# Yarrowia lipolytica PAM18 Note:Similar to PAM18 Mitochondrial import inner membrane translocase subunit TIM14 (Yarrowia lipolytica (strain CLIB 122 / E 150)) [YALI_ATCC20460_B005090.1]

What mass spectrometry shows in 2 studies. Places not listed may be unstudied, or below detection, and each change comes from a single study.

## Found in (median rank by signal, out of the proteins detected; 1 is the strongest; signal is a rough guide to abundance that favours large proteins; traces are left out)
• cultured cells — #1800 of 4300 (2 studies, 1600 to 2000)

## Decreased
• 29 h vs 8 h — Yarrowia lipolytica W29 cells in a time-course culture — 1.4× (n=2)
• 50 h vs 8 h — Yarrowia lipolytica W29 cells in a time-course culture — 1.7× (n=3)